**Mus musculus Dmrtb1, Doublesex- and mab-3-related transcription factor B1**

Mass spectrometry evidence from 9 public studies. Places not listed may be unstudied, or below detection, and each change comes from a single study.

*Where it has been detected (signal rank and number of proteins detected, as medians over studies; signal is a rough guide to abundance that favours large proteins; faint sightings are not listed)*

round spermatids; rank 940 of 6100 (2 studies, 340 to 1500)
spermatocytes; rank 1700 of 7000 (1 study)
testis; rank 3000 of 6600 (6 studies, 1200 to 3700)
spermatogonia; rank 3800 of 7300 (1 study)

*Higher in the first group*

early pachytene vs zygotene spermatocytes [sorted male germ cells from mouse testis]: 2.2× (n=3)
early diplotene vs late pachytene spermatocytes [sorted male germ cells from mouse testis]: 2.1× (n=3)

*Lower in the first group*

zygotene vs leptotene spermatocytes [sorted male germ cells from mouse testis]: 7× (n=3)
human aromatase overexpression (AROM+) vs wild type [testis of 11-month-old male mice]: 2.9× (n=3)
NHWD870 (4 mg/kg, 3 weeks) vs untreated [testis of six-week-old male C57 mice]: 1.7× (n=3)